Library-matched metabolites in mouse cecum from saline controls of a maternal immune activation study

Cecal material was taken from mice that served as saline-injected controls in a maternal immune activation study, a model used to study autism-related traits. In these models pregnant dams are usually given an immune stimulant that mimics viral infection, and controls receive saline instead. Compounds were identified by matching MS/MS fragment spectra to reference libraries, so only a small subset of the metabolites present is named.

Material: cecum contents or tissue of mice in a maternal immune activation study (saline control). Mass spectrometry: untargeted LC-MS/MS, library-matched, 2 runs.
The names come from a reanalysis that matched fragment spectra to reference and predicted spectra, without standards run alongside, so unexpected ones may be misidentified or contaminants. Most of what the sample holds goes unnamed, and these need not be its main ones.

| Metabolite | Runs found in |
| --- | --- |
| Glutamic acid | 2/2 |
| Tyrosine | 2/2 |
| Cholic acid | 1/2 |
| Diferuloylputrescine | 1/2 |
| Enterolactone | 1/2 |

Cholic acid is a primary bile acid that reaches the cecum with bile. Enterolactone is made by gut bacteria from plant lignans, and diferuloylputrescine is a plant-derived compound that most likely comes from the chow, which fits cecal contents rather than tissue alone.